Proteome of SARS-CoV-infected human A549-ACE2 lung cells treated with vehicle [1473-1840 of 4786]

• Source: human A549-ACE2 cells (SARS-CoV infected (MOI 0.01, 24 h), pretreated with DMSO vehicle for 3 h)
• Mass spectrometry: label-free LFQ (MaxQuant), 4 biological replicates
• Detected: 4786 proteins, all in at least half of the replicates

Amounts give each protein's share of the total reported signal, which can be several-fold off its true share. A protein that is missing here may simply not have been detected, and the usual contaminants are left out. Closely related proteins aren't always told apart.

DNMT1 (DNA (cytosine-5)-methyltransferase 1) [P26358]: 74 ppm; MRRF (Ribosome-recycling factor, mitochondrial) [Q96E11]: 74 ppm; DPYSL3 (Dihydropyrimidinase-related protein 3) [Q14195]: 74 ppm; SSR4 (Translocon-associated protein subunit delta) [P51571]: 74 ppm; KLC2 (Kinesin light chain 2) [Q9H0B6]: 74 ppm; ARL8B (ADP-ribosylation factor-like protein 8B) [Q9NVJ2]: 74 ppm; SUPT5H (Transcription elongation factor SPT5) [O00267]: 73 ppm; WASHC2C (WASH complex subunit 2C) [Q9Y4E1]: 73 ppm; LYPLA1 (Acyl-protein thioesterase 1) [O75608]: 73 ppm; SAMM50 (Sorting and assembly machinery component 50 homolog) [Q9Y512]: 73 ppm; PSMD10 (26S proteasome non-ATPase regulatory subunit 10) [O75832]: 73 ppm; CAMK2D (Calcium/calmodulin-dependent protein kinase type II subunit delta) [Q13557]: 73 ppm; COX17 (Cytochrome c oxidase copper chaperone) [Q14061]: 73 ppm; SLC25A1 (Tricarboxylate transport protein, mitochondrial) [P53007]: 73 ppm; THUMPD1 (THUMP domain-containing protein 1) [Q9NXG2]: 73 ppm; DYNLRB1 (Dynein light chain roadblock-type 1) [Q9NP97]: 73 ppm; NCKAP1 (Nck-associated protein 1) [Q9Y2A7]: 73 ppm; MRPS25 (Small ribosomal subunit protein mS25) [P82663]: 73 ppm; NQO2 (Ribosyldihydronicotinamide dehydrogenase [quinone]) [P16083]: 73 ppm; ALYREF (THO complex subunit 4) [Q86V81]: 73 ppm; PPME1 (Protein phosphatase methylesterase 1) [Q9Y570]: 73 ppm; GOLGA4 (Golgin subfamily A member 4) [Q13439]: 73 ppm.
SYPL1 (Synaptophysin-like protein 1) [Q16563]: 73 ppm; NHERF1 (Na(+)/H(+) exchange regulatory cofactor NHE-RF1) [O14745]: 73 ppm; BOP1 (Ribosome biogenesis protein BOP1) [Q14137]: 72 ppm; PSPH (Phosphoserine phosphatase) [P78330]: 72 ppm; TNPO3 (Transportin-3) [Q9Y5L0]: 72 ppm; MYO18A (Unconventional myosin-XVIIIa) [Q92614]: 72 ppm; SCARB2 (Lysosome membrane protein 2) [Q14108]: 72 ppm; HAGH (Hydroxyacylglutathione hydrolase, mitochondrial) [Q16775]: 72 ppm; ZC3H15 (Zinc finger CCCH domain-containing protein 15) [Q8WU90]: 72 ppm; U2SURP (U2 snRNP-associated SURP motif-containing protein) [O15042]: 72 ppm; CEBPZ (CCAAT/enhancer-binding protein zeta) [Q03701]: 72 ppm; WNK1 (Serine/threonine-protein kinase WNK1) [Q9H4A3]: 72 ppm; RAB11FIP1 (Rab11 family-interacting protein 1) [Q6WKZ4]: 72 ppm; PLXNB2 (Plexin-B2) [O15031]: 71 ppm; PARVA (Alpha-parvin) [Q9NVD7]: 71 ppm; S100A3 (Protein S100-A3) [P33764]: 71 ppm; DKC1 (H/ACA ribonucleoprotein complex subunit DKC1) [O60832]: 71 ppm; USP39 (Ubiquitin carboxyl-terminal hydrolase 39) [Q53GS9]: 71 ppm; CPOX (Oxygen-dependent coproporphyrinogen-III oxidase, mitochondrial) [P36551]: 71 ppm; ACBD5 (Acyl-CoA-binding domain-containing protein 5) [Q5T8D3]: 71 ppm; HEXIM1 (Protein HEXIM1) [O94992]: 71 ppm; RPAP3 (RNA polymerase II-associated protein 3) [Q9H6T3]: 71 ppm.
MAPK1 (Mitogen-activated protein kinase 1) [P28482]: 70 ppm; SRXN1 (Sulfiredoxin-1) [Q9BYN0]: 70 ppm; FAM107B (Protein FAM107B) [Q9H098]: 70 ppm; SYNPO (Synaptopodin) [Q8N3V7]: 70 ppm; TMEM43 (Transmembrane protein 43) [Q9BTV4]: 70 ppm; NT5C2 (Cytosolic purine 5'-nucleotidase) [P49902]: 70 ppm; DCTN3 (Dynactin subunit 3) [O75935]: 70 ppm; ADRM1 (Proteasomal ubiquitin receptor ADRM1) [Q16186]: 70 ppm; PRKCA (Protein kinase C alpha type) [P17252]: 70 ppm; HSPA14 (Heat shock 70 kDa protein 14) [Q0VDF9]: 70 ppm; ATG16L1 (Autophagy-related protein 16-1) [Q676U5]: 70 ppm; RBM12 (RNA-binding protein 12) [Q9NTZ6]: 70 ppm; PPIF (Peptidyl-prolyl cis-trans isomerase F, mitochondrial) [P30405]: 69 ppm; COX7C (Cytochrome c oxidase subunit 7C, mitochondrial) [P15954]: 69 ppm; PAWR (PRKC apoptosis WT1 regulator protein) [Q96IZ0]: 69 ppm; GET3 (ATPase GET3) [O43681]: 69 ppm; WDR77 (Methylosome protein WDR77) [Q9BQA1]: 69 ppm; EMC1 (ER membrane protein complex subunit 1) [Q8N766]: 69 ppm; PRRC1 (Protein PRRC1) [Q96M27]: 69 ppm; ITGA6 (Integrin alpha-6) [P23229]: 69 ppm; UBE2Z (Ubiquitin-conjugating enzyme E2 Z) [Q9H832]: 69 ppm; GRB2 (Growth factor receptor-bound protein 2) [P62993]: 69 ppm.
RCC2 (Protein RCC2) [Q9P258]: 68 ppm; NUP210 (Nuclear pore membrane glycoprotein 210) [Q8TEM1]: 68 ppm; CDC27 (Cell division cycle protein 27 homolog) [P30260]: 68 ppm; PYCR1 (Pyrroline-5-carboxylate reductase 1, mitochondrial) [P32322]: 68 ppm; S100P (Protein S100-P) [P25815]: 68 ppm; SNRPE (Small nuclear ribonucleoprotein E) [P62304]: 68 ppm; THOC2 (THO complex subunit 2) [Q8NI27]: 68 ppm; TKFC (Triokinase/FMN cyclase) [Q3LXA3]: 68 ppm; DNAJC2 (DnaJ homolog subfamily C member 2) [Q99543]: 68 ppm; PDCD6 (Programmed cell death protein 6) [O75340]: 68 ppm; CYP51A1 (Lanosterol 14-alpha demethylase) [Q16850]: 68 ppm; DTD1 (D-aminoacyl-tRNA deacylase 1) [Q8TEA8]: 68 ppm; GRWD1 (Glutamate-rich WD repeat-containing protein 1) [Q9BQ67]: 68 ppm; MRPS23 (Small ribosomal subunit protein mS23) [Q9Y3D9]: 67 ppm; PTRH2 (Peptidyl-tRNA hydrolase 2, mitochondrial) [Q9Y3E5]: 67 ppm; LANCL1 (Glutathione S-transferase LANCL1) [O43813]: 67 ppm; HPCAL1/HPCA (Hippocalcin-like protein 1) [P37235]: 67 ppm; RSU1 (Ras suppressor protein 1) [Q15404]: 67 ppm; UTP20 (Small subunit processome component 20 homolog) [O75691]: 67 ppm; AGK (Acylglycerol kinase, mitochondrial) [Q53H12]: 67 ppm; AP2M1 (AP-2 complex subunit mu) [Q96CW1]: 67 ppm; MYG1 (MYG1 exonuclease) [Q9HB07]: 67 ppm.
TNFAIP2 (Tumor necrosis factor alpha-induced protein 2) [Q03169]: 67 ppm; RELA (Transcription factor p65) [Q04206]: 67 ppm; STAT3 (Signal transducer and activator of transcription 3) [P40763]: 67 ppm; HINT2 (Adenosine 5'-monophosphoramidase HINT2) [Q9BX68]: 67 ppm; KIF4A (Chromosome-associated kinesin KIF4A) [O95239]: 67 ppm; NDUFA9 (NADH dehydrogenase [ubiquinone] 1 alpha subcomplex subunit 9, mitochondrial) [Q16795]: 67 ppm; PMPCA (Mitochondrial-processing peptidase subunit alpha) [Q10713]: 67 ppm; PCK2 (Phosphoenolpyruvate carboxykinase [GTP], mitochondrial) [Q16822]: 67 ppm; CDC73 (Parafibromin) [Q6P1J9]: 66 ppm; NUCB2 (Nucleobindin-2) [P80303]: 66 ppm; SYNE2 (Nesprin-2) [Q8WXH0]: 66 ppm; ITPR3 (Inositol 1,4,5-trisphosphate-gated calcium channel ITPR3) [Q14573]: 66 ppm; DDX56 (Probable ATP-dependent RNA helicase DDX56) [Q9NY93]: 66 ppm; RFC4 (Replication factor C subunit 4) [P35249]: 66 ppm; HEBP1 (Heme-binding protein 1) [Q9NRV9]: 66 ppm; CLU (Clusterin) [P10909]: 66 ppm; CPSF7 (Cleavage and polyadenylation specificity factor subunit 7) [Q8N684]: 66 ppm; CIT (Citron Rho-interacting kinase) [O14578]: 66 ppm; IK (Protein Red) [Q13123]: 66 ppm; FTH1 (Ferritin heavy chain) [P02794]: 66 ppm; GNAI3 (Guanine nucleotide-binding protein G(i) subunit alpha-3) [P08754]: 66 ppm; HIBADH (3-hydroxyisobutyrate dehydrogenase, mitochondrial) [P31937]: 65 ppm.
TRIR (Telomerase RNA component interacting RNase) [Q9BQ61]: 65 ppm; COASY (Bifunctional coenzyme A synthase) [Q13057]: 65 ppm; BAX (Apoptosis regulator BAX) [Q07812]: 65 ppm; FKBP2 (Peptidyl-prolyl cis-trans isomerase FKBP2) [P26885]: 65 ppm; NAE1 (NEDD8-activating enzyme E1 regulatory subunit) [Q13564]: 65 ppm; TRIM47 (E3 ubiquitin-protein ligase TRIM47) [Q96LD4]: 65 ppm; PRPSAP1 (Phosphoribosyl pyrophosphate synthase-associated protein 1) [Q14558]: 65 ppm; POLR2C (DNA-directed RNA polymerase II subunit RPB3) [P19387]: 65 ppm; CUL1 (Cullin-1) [Q13616]: 65 ppm; PSME3IP1 (PSME3-interacting protein) [Q9GZU8]: 65 ppm; FXR1 (RNA-binding protein FXR1) [P51114]: 65 ppm; TMED4 (Transmembrane emp24 domain-containing protein 4) [Q7Z7H5]: 65 ppm; EGLN1 (Egl nine homolog 1) [Q9GZT9]: 65 ppm; ZNF638 (Zinc finger protein 638) [Q14966]: 64 ppm; UQCRB (Cytochrome b-c1 complex subunit 7) [P14927]: 64 ppm; PAFAH1B1 (Platelet-activating factor acetylhydrolase IB subunit beta) [P43034]: 64 ppm; TTLL12 (Tubulin--tyrosine ligase-like protein 12) [Q14166]: 64 ppm; CELF1 (CUGBP Elav-like family member 1) [Q92879]: 64 ppm; TMX3 (Protein disulfide-isomerase TMX3) [Q96JJ7]: 64 ppm; PELP1 (Proline-, glutamic acid- and leucine-rich protein 1) [Q8IZL8]: 64 ppm; RBM47 (RNA-binding protein 47) [A0AV96]: 64 ppm; RBBP7 (Histone-binding protein RBBP7) [Q16576]: 64 ppm.
METAP1 (Methionine aminopeptidase 1) [P53582]: 64 ppm; CPNE1 (Copine-1) [Q99829]: 64 ppm; GNE (Bifunctional UDP-N-acetylglucosamine 2-epimerase/N-acetylmannosamine kinase) [Q9Y223]: 64 ppm; NT5DC1 (5'-nucleotidase domain-containing protein 1) [Q5TFE4]: 64 ppm; YAP1 (Transcriptional coactivator YAP1) [P46937]: 64 ppm; ATP6V0D1 (V-type proton ATPase subunit d 1) [P61421]: 64 ppm; TRIP12 (E3 ubiquitin-protein ligase TRIP12) [Q14669]: 64 ppm; RUFY1 (RUN and FYVE domain-containing protein 1) [Q96T51]: 64 ppm; ZRANB2 (Zinc finger Ran-binding domain-containing protein 2) [O95218]: 64 ppm; GORASP2 (Golgi reassembly-stacking protein 2) [Q9H8Y8]: 64 ppm; VPS18 (Vacuolar protein sorting-associated protein 18 homolog) [Q9P253]: 64 ppm; EPS15L1 (Epidermal growth factor receptor substrate 15-like 1) [Q9UBC2]: 64 ppm; MRPL14 (Large ribosomal subunit protein uL14m) [Q6P1L8]: 63 ppm; GOLGA2 (Golgin subfamily A member 2) [Q08379]: 63 ppm; TBL2 (Transducin beta-like protein 2) [Q9Y4P3]: 63 ppm; SH3GL1 (Endophilin-A2) [Q99961]: 63 ppm; RFC5 (Replication factor C subunit 5) [P40937]: 63 ppm; SUMO1 (Small ubiquitin-related modifier 1) [P63165]: 63 ppm; RAB8A (Ras-related protein Rab-8A) [P61006]: 63 ppm; UCHL5 (Ubiquitin carboxyl-terminal hydrolase isozyme L5) [Q9Y5K5]: 63 ppm; DHX29 (ATP-dependent RNA helicase DHX29) [Q7Z478]: 63 ppm; TIAL1 (Nucleolysin TIAR) [Q01085]: 63 ppm.
FAM50A (Protein FAM50A) [Q14320]: 63 ppm; GALK1 (Galactokinase) [P51570]: 62 ppm; PBDC1 (Protein PBDC1) [Q9BVG4]: 62 ppm; VPS4A (Vacuolar protein sorting-associated protein 4A) [Q9UN37]: 62 ppm; RFC2 (Replication factor C subunit 2) [P35250]: 62 ppm; NDRG1 (Protein NDRG1) [Q92597]: 62 ppm; CHMP4A (Charged multivesicular body protein 4a) [Q9BY43]: 62 ppm; SUMF2 (Inactive C-alpha-formylglycine-generating enzyme 2) [Q8NBJ7]: 62 ppm; NUDCD1 (NudC domain-containing protein 1) [Q96RS6]: 62 ppm; CRTAP (Cartilage-associated protein) [O75718]: 62 ppm; ATP1B3 (Sodium/potassium-transporting ATPase subunit beta-3) [P54709]: 62 ppm; PPP3CA (Protein phosphatase 3 catalytic subunit alpha) [Q08209]: 62 ppm; XPO7 (Exportin-7) [Q9UIA9]: 62 ppm; ERMP1 (Endoplasmic reticulum metallopeptidase 1) [Q7Z2K6]: 62 ppm; TIGAR (Fructose-2,6-bisphosphatase TIGAR) [Q9NQ88]: 62 ppm; ILK (Scaffold protein ILK) [Q13418]: 62 ppm; CIRBP (Cold-inducible RNA-binding protein) [Q14011]: 62 ppm; PARN (Poly(A)-specific ribonuclease PARN) [O95453]: 62 ppm; PRKAR1A (cAMP-dependent protein kinase type I-alpha regulatory subunit) [P10644]: 62 ppm; CLTB (Clathrin light chain B) [P09497]: 61 ppm; FAM136A (Protein FAM136A) [Q96C01]: 61 ppm; NUP205 (Nuclear pore complex protein Nup205) [Q92621]: 61 ppm.
MPRIP (Myosin phosphatase Rho-interacting protein) [Q6WCQ1]: 61 ppm; TIMM13 (Mitochondrial import inner membrane translocase subunit Tim13) [Q9Y5L4]: 61 ppm; FLOT1 (Flotillin-1) [O75955]: 61 ppm; SYNE1 (Nesprin-1) [Q8NF91]: 61 ppm; HDHD5 (Haloacid dehalogenase-like hydrolase domain-containing 5) [Q9BXW7]: 61 ppm; BROX (BRO1 domain-containing protein BROX) [Q5VW32]: 61 ppm; GOLGA3 (Golgin subfamily A member 3) [Q08378]: 61 ppm; PIN1 (Peptidyl-prolyl cis-trans isomerase NIMA-interacting 1) [Q13526]: 61 ppm; MRPL49 (Large ribosomal subunit protein mL49) [Q13405]: 61 ppm; STX7 (Syntaxin-7) [O15400]: 61 ppm; NCAPG (Condensin complex subunit 3) [Q9BPX3]: 61 ppm; DDX54 (ATP-dependent RNA helicase DDX54) [Q8TDD1]: 60 ppm; CPD (Carboxypeptidase D) [O75976]: 60 ppm; ARPC4 (Actin-related protein 2/3 complex subunit 4) [P59998]: 60 ppm; HDAC2 (Histone deacetylase 2) [Q92769]: 60 ppm; SH2D4A (SH2 domain-containing protein 4A) [Q9H788]: 60 ppm; WDR43 (WD repeat-containing protein 43) [Q15061]: 60 ppm; MTHFD1L (Monofunctional C1-tetrahydrofolate synthase, mitochondrial) [Q6UB35]: 60 ppm; EXOSC8 (Exosome complex component RRP43) [Q96B26]: 60 ppm; NLRP2 (NACHT, LRR and PYD domains-containing protein 2) [Q9NX02]: 59 ppm; HSBP1 (Heat shock factor-binding protein 1) [O75506]: 59 ppm; STUB1 (E3 ubiquitin-protein ligase CHIP) [Q9UNE7]: 59 ppm.
MRPS22 (Small ribosomal subunit protein mS22) [P82650]: 59 ppm; MRPS26 (Small ribosomal subunit protein mS26) [Q9BYN8]: 59 ppm; TES (Testin) [Q9UGI8]: 59 ppm; MARCKSL1 (MARCKS-related protein) [P49006]: 59 ppm; NR3C1 (Glucocorticoid receptor) [P04150]: 59 ppm; SHMT1 (Serine hydroxymethyltransferase, cytosolic) [P34896]: 59 ppm; FECH (Ferrochelatase, mitochondrial) [P22830]: 59 ppm; ARF6 (ADP-ribosylation factor 6) [P62330]: 59 ppm; TBRG4 (FAST kinase domain-containing protein 4) [Q969Z0]: 59 ppm; CTNNB1 (Catenin beta-1) [P35222]: 59 ppm; MTX1 (Metaxin-1) [Q13505]: 59 ppm; TTC1 (Tetratricopeptide repeat protein 1) [Q99614]: 58 ppm; CLASP2 (CLIP-associating protein 2) [O75122]: 58 ppm; LSS (Lanosterol synthase) [P48449]: 58 ppm; TECR (Very-long-chain enoyl-CoA reductase) [Q9NZ01]: 58 ppm; PYM1 (Partner of Y14 and mago) [Q9BRP8]: 58 ppm; SRRM1 (Serine/arginine repetitive matrix protein 1) [Q8IYB3]: 58 ppm; PUS1 (Pseudouridylate synthase 1 homolog) [Q9Y606]: 58 ppm; CZIB (CXXC motif containing zinc binding protein) [Q9NWV4]: 58 ppm; GPKOW (G-patch domain and KOW motifs-containing protein) [Q92917]: 58 ppm; NUDT1 (Oxidized purine nucleoside triphosphate hydrolase) [P36639]: 58 ppm; PDXDC1 (Pyridoxal-dependent decarboxylase domain-containing protein 1) [Q6P996]: 58 ppm.
CAVIN2 (Caveolae-associated protein 2) [O95810]: 58 ppm; LARP4B (La-related protein 4B) [Q92615]: 58 ppm; VIPAS39 (Spermatogenesis-defective protein 39 homolog) [Q9H9C1]: 57 ppm; PPIL1 (Peptidyl-prolyl cis-trans isomerase-like 1) [Q9Y3C6]: 57 ppm; PTBP3 (Polypyrimidine tract-binding protein 3) [O95758]: 57 ppm; MMAB (Corrinoid adenosyltransferase MMAB) [Q96EY8]: 57 ppm; LRPAP1 (Alpha-2-macroglobulin receptor-associated protein) [P30533]: 57 ppm; NTPCR (Cancer-related nucleoside-triphosphatase) [Q9BSD7]: 57 ppm; KIF11 (Kinesin-like protein KIF11) [P52732]: 57 ppm; DNM2 (Dynamin-2) [P50570]: 57 ppm; AP3D1 (AP-3 complex subunit delta-1) [O14617]: 57 ppm; FAM98B (Protein FAM98B) [Q52LJ0]: 57 ppm; STRBP (Spermatid perinuclear RNA-binding protein) [Q96SI9]: 57 ppm; DHRS7 (Dehydrogenase/reductase SDR family member 7) [Q9Y394]: 57 ppm; PCYOX1 (Prenylcysteine oxidase 1) [Q9UHG3]: 57 ppm; YY1 (Transcriptional repressor protein YY1) [P25490]: 57 ppm; PLXND1 (Plexin-D1) [Q9Y4D7]: 57 ppm; ETHE1 (Persulfide dioxygenase ETHE1, mitochondrial) [O95571]: 57 ppm; MSH3 (DNA mismatch repair protein Msh3) [P20585]: 57 ppm; PLPBP (Pyridoxal phosphate homeostasis protein) [O94903]: 56 ppm; LAS1L (Ribosomal biogenesis protein LAS1L) [Q9Y4W2]: 56 ppm; VPS52 (Vacuolar protein sorting-associated protein 52 homolog) [Q8N1B4]: 56 ppm.
STAM (Signal transducing adapter molecule 1) [Q92783]: 56 ppm; SCYL1 (N-terminal kinase-like protein) [Q96KG9]: 56 ppm; ABCC2 (ATP-binding cassette sub-family C member 2) [Q92887]: 56 ppm; ESYT2 (Extended synaptotagmin-2) [A0FGR8]: 56 ppm; NUP107 (Nuclear pore complex protein Nup107) [P57740]: 56 ppm; GIPC1 (PDZ domain-containing protein GIPC1) [O14908]: 56 ppm; ABCD3 (ATP-binding cassette sub-family D member 3) [P28288]: 56 ppm; RAI14 (Ankycorbin) [Q9P0K7]: 56 ppm; PARP4 (Protein mono-ADP-ribosyltransferase PARP4) [Q9UKK3]: 56 ppm; EIF2B2 (Translation initiation factor eIF2B subunit beta) [P49770]: 56 ppm; GAR1 (H/ACA ribonucleoprotein complex subunit 1) [Q9NY12]: 56 ppm; RO60 (RNA-binding protein RO60) [P10155]: 55 ppm; NDUFS6 (NADH dehydrogenase [ubiquinone] iron-sulfur protein 6, mitochondrial) [O75380]: 55 ppm; RABGAP1 (Rab GTPase-activating protein 1) [Q9Y3P9]: 55 ppm; ELP1 (Elongator complex protein 1) [O95163]: 55 ppm; UFD1 (Ubiquitin recognition factor in ER-associated degradation protein 1) [Q92890]: 55 ppm; TST (Thiosulfate sulfurtransferase) [Q16762]: 55 ppm; COX7A2 (Cytochrome c oxidase subunit 7A2, mitochondrial) [P14406]: 55 ppm; TIMM9 (Mitochondrial import inner membrane translocase subunit Tim9) [Q9Y5J7]: 55 ppm; LMCD1 (LIM and cysteine-rich domains protein 1) [Q9NZU5]: 55 ppm; CD9 (CD9 antigen) [P21926]: 55 ppm; POLDIP2 (Polymerase delta-interacting protein 2) [Q9Y2S7]: 55 ppm.
SCARB1 (Scavenger receptor class B member 1) [Q8WTV0]: 55 ppm; GSK3A (Glycogen synthase kinase-3 alpha) [P49840]: 55 ppm; TACC1 (Transforming acidic coiled-coil-containing protein 1) [O75410]: 55 ppm; FAM114A1 (Protein NOXP20) [Q8IWE2]: 55 ppm; PHF6 (PHD finger protein 6) [Q8IWS0]: 54 ppm; CHMP2A (Charged multivesicular body protein 2a) [O43633]: 54 ppm; SKIC8 (Superkiller complex protein 8) [Q9GZS3]: 54 ppm; LIN7C (Protein lin-7 homolog C) [Q9NUP9]: 54 ppm; LYAR (Cell growth-regulating nucleolar protein) [Q9NX58]: 54 ppm; CCS (Copper chaperone for superoxide dismutase) [O14618]: 54 ppm; CHCHD4 (Mitochondrial intermembrane space import and assembly protein 40) [Q8N4Q1]: 54 ppm; PIP4K2C (Phosphatidylinositol 5-phosphate 4-kinase type-2 gamma) [Q8TBX8]: 54 ppm; NENF (Neudesin) [Q9UMX5]: 54 ppm; MVD (Diphosphomevalonate decarboxylase) [P53602]: 54 ppm; MACROH2A2 (Core histone macro-H2A.2) [Q9P0M6]: 54 ppm; NIPSNAP2 (Protein NipSnap homolog 2) [O75323]: 54 ppm; ITGB4 (Integrin beta-4) [P16144]: 54 ppm; TFAM (Transcription factor A, mitochondrial) [Q00059]: 54 ppm; AHCTF1 (Protein ELYS) [Q8WYP5]: 54 ppm; AP1G1 (AP-1 complex subunit gamma-1) [O43747]: 54 ppm; CARHSP1 (Calcium-regulated heat-stable protein 1) [Q9Y2V2]: 54 ppm; PTCD3 (Small ribosomal subunit protein mS39) [Q96EY7]: 54 ppm.
UQCR10 (Cytochrome b-c1 complex subunit 9) [Q9UDW1]: 54 ppm; DIABLO (Diablo IAP-binding mitochondrial protein) [Q9NR28]: 53 ppm; NCOA5 (Nuclear receptor coactivator 5) [Q9HCD5]: 53 ppm; MRPL15 (Large ribosomal subunit protein uL15m) [Q9P015]: 53 ppm; CD99L2 (CD99 antigen-like protein 2) [Q8TCZ2]: 53 ppm; NDUFA2 (NADH dehydrogenase [ubiquinone] 1 alpha subcomplex subunit 2) [O43678]: 53 ppm; CEMIP2 (Cell surface hyaluronidase CEMIP2) [Q9UHN6]: 53 ppm; SMARCE1 (SWI/SNF-related matrix-associated actin-dependent regulator of chromatin subfamily E member 1) [Q969G3]: 53 ppm; ACADSB (Short/branched chain specific acyl-CoA dehydrogenase, mitochondrial) [P45954]: 53 ppm; DHFR (Dihydrofolate reductase) [P00374]: 53 ppm; ACTL6A (Actin-like protein 6A) [O96019]: 53 ppm; XPO5 (Exportin-5) [Q9HAV4]: 53 ppm; TXNDC12 (Thioredoxin domain-containing protein 12) [O95881]: 53 ppm; DNAJB12 (DnaJ homolog subfamily B member 12) [Q9NXW2]: 53 ppm; TOLLIP (Toll-interacting protein) [Q9H0E2]: 53 ppm; MRPL19 (Large ribosomal subunit protein bL19m) [P49406]: 53 ppm; TRNT1 (CCA tRNA nucleotidyltransferase 1, mitochondrial) [Q96Q11]: 53 ppm; COQ9 (Ubiquinone biosynthesis protein COQ9, mitochondrial) [O75208]: 53 ppm; MRPS9 (Small ribosomal subunit protein uS9m) [P82933]: 53 ppm; DAZAP1 (DAZ-associated protein 1) [Q96EP5]: 53 ppm; GNPDA1 (Glucosamine-6-phosphate deaminase 1) [P46926]: 53 ppm; BMS1 (Ribosome biogenesis protein BMS1 homolog) [Q14692]: 53 ppm.
HDAC7 (Histone deacetylase 7) [Q8WUI4]: 52 ppm; C11orf98 (Uncharacterized protein C11orf98) [E9PRG8]: 52 ppm; SRSF10 (Serine/arginine-rich splicing factor 10) [O75494]: 52 ppm; MRPL37 (Large ribosomal subunit protein mL37) [Q9BZE1]: 52 ppm; EIF2B3 (Translation initiation factor eIF2B subunit gamma) [Q9NR50]: 52 ppm; B2M (Beta-2-microglobulin) [P61769]: 52 ppm; ERGIC1 (Endoplasmic reticulum-Golgi intermediate compartment protein 1) [Q969X5]: 52 ppm; SPCS3 (Signal peptidase complex subunit 3) [P61009]: 52 ppm; HACD3 (Very-long-chain (3R)-3-hydroxyacyl-CoA dehydratase 3) [Q9P035]: 52 ppm; EHBP1 (EH domain-binding protein 1) [Q8NDI1]: 52 ppm; CD46 (Membrane cofactor protein) [P15529]: 52 ppm; EFL1 (Elongation factor-like GTPase 1) [Q7Z2Z2]: 52 ppm; ZMPSTE24 (CAAX prenyl protease 1 homolog) [O75844]: 52 ppm; GNS (N-acetylglucosamine-6-sulfatase) [P15586]: 52 ppm; MIA3 (Transport and Golgi organization protein 1 homolog) [Q5JRA6]: 52 ppm; UBLCP1 (Ubiquitin-like domain-containing CTD phosphatase 1) [Q8WVY7]: 52 ppm; FNTA (Protein farnesyltransferase/geranylgeranyltransferase type-1 subunit alpha) [P49354]: 52 ppm; MRPL53 (Large ribosomal subunit protein mL53) [Q96EL3]: 52 ppm; PPP1CB (Serine/threonine-protein phosphatase PP1-beta catalytic subunit) [P62140]: 52 ppm; RAP1GDS1 (Rap1 GTPase-GDP dissociation stimulator 1) [P52306]: 52 ppm; PRPS2 (Ribose-phosphate pyrophosphokinase 2) [P11908]: 52 ppm; FKBP5 (Peptidyl-prolyl cis-trans isomerase FKBP5) [Q13451]: 52 ppm.
SFXN3 (Sideroflexin-3) [Q9BWM7]: 52 ppm; HEBP2 (Heme-binding protein 2) [Q9Y5Z4]: 52 ppm; CUL3 (Cullin-3) [Q13618]: 52 ppm; GNPNAT1 (Glucosamine 6-phosphate N-acetyltransferase) [Q96EK6]: 52 ppm; DENND4C (DENN domain-containing protein 4C) [Q5VZ89]: 52 ppm; TRMT6 (tRNA (adenine(58)-N(1))-methyltransferase non-catalytic subunit TRM6) [Q9UJA5]: 51 ppm; HDGFL2 (Hepatoma-derived growth factor-related protein 2) [Q7Z4V5]: 51 ppm; BRD10 (Uncharacterized bromodomain-containing protein 10) [Q5HYC2]: 51 ppm; STIM1 (Stromal interaction molecule 1) [Q13586]: 51 ppm; POP1 (Ribonucleases P/MRP protein subunit POP1) [Q99575]: 51 ppm; NHLRC2 (NHL repeat-containing protein 2) [Q8NBF2]: 51 ppm; CHMP1B (Charged multivesicular body protein 1b) [Q7LBR1]: 51 ppm; CA2 (Carbonic anhydrase 2) [P00918]: 51 ppm; NCLN (BOS complex subunit NCLN) [Q969V3]: 51 ppm; GPHN (Gephyrin) [Q9NQX3]: 51 ppm; SRP19 (Signal recognition particle 19 kDa protein) [P09132]: 51 ppm; VPS13C (Intermembrane lipid transfer protein VPS13C) [Q709C8]: 51 ppm; APP (Amyloid-beta precursor protein) [P05067]: 51 ppm; CPPED1 (Serine/threonine-protein phosphatase CPPED1) [Q9BRF8]: 51 ppm; ATP5ME (ATP synthase F(0) complex subunit e, mitochondrial) [P56385]: 51 ppm; EHD4 (EH domain-containing protein 4) [Q9H223]: 51 ppm; ATP6V1G1 (V-type proton ATPase subunit G 1) [O75348]: 51 ppm.
GALNT7 (N-acetylgalactosaminyltransferase 7) [Q86SF2]: 51 ppm; OGT (UDP-N-acetylglucosamine--peptide N-acetylglucosaminyltransferase 110 kDa subunit) [O15294]: 51 ppm; RBM10 (RNA-binding protein 10) [P98175]: 51 ppm; SF3B4 (Splicing factor 3B subunit 4) [Q15427]: 50 ppm; EARS2 (Nondiscriminating glutamyl-tRNA synthetase EARS2, mitochondrial) [Q5JPH6]: 50 ppm; AP2A2 (AP-2 complex subunit alpha-2) [O94973]: 50 ppm; BOD1L1 (Biorientation of chromosomes in cell division protein 1-like 1) [Q8NFC6]: 50 ppm; HIP1R (Huntingtin-interacting protein 1-related protein) [O75146]: 50 ppm; FMR1 (Fragile X messenger ribonucleoprotein 1) [Q06787]: 50 ppm; TBCD (Tubulin-specific chaperone D) [Q9BTW9]: 50 ppm; SLC16A1 (Monocarboxylate transporter 1) [P53985]: 50 ppm; LRBA (Lipopolysaccharide-responsive and beige-like anchor protein) [P50851]: 50 ppm; RAB21 (Ras-related protein Rab-21) [Q9UL25]: 50 ppm; ATP6V1H (V-type proton ATPase subunit H) [Q9UI12]: 50 ppm; NCOR2 (Nuclear receptor corepressor 2) [Q9Y618]: 50 ppm; SMU1 (WD40 repeat-containing protein SMU1) [Q2TAY7]: 50 ppm.